== Metabolites identified in cell pellets of an untreated clinical Escherichia coli isolate in Mueller-Hinton broth ==

These are cell pellets of a clinical Escherichia coli isolate that carries beta-lactamase genes. The cells were grown without antibiotic in cation-adjusted Mueller-Hinton broth, as the growth control of a time-kill experiment, and sampled at 0, 2 and 4 hours. Pellets were quenched in an ethanol and dry-ice bath, washed in cold saline and extracted with chloroform, methanol and water. Compounds were named by matching fragment spectra to libraries after hydrophilic-interaction chromatography and mass spectrometry.

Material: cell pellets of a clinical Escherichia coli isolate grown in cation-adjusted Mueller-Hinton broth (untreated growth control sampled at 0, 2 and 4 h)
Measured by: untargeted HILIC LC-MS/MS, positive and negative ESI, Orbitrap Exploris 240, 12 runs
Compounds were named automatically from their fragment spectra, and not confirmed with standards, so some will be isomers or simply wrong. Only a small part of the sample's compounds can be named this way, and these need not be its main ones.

Aspartic acid [identified in 12 of 12 runs]
dCMP [identified in 12 of 12 runs]
Pantothenic acid [identified in 12 of 12 runs]
UDP [identified in 12 of 12 runs]
gamma-Glutamylcysteine [identified in 9 of 12 runs]
2-Hydroxyglutaric acid [identified in 8 of 12 runs]
N-Acetylglutamic acid [identified in 6 of 12 runs]
Adenine [identified in 5 of 12 runs]
Thiamine pyrophosphate [identified in 5 of 12 runs]
2-Methylcitric acid [identified in 4 of 12 runs]
Guanine [identified in 4 of 12 runs]
Ala-Ala [identified in 3 of 12 runs]
GDP [identified in 3 of 12 runs]
Pseudouridine [identified in 3 of 12 runs]
CDP [identified in 2 of 12 runs]
FMN [identified in 2 of 12 runs]
Glutamine [identified in 2 of 12 runs]
TMP [identified in 2 of 12 runs]

Many of the identified compounds are nucleotides or nucleobases, including dCMP, TMP, UDP, CDP, GDP, adenine and guanine. Others are cofactors or their precursors, such as thiamine pyrophosphate, FMN and pantothenic acid, alongside gamma-glutamylcysteine, the first intermediate of glutathione synthesis. 2-Methylcitric acid belongs to the methylcitrate cycle, which bacteria use to break down propionate. The 12 runs come from four replicate cultures, each sampled at three time points, so they are not 12 independent cultures.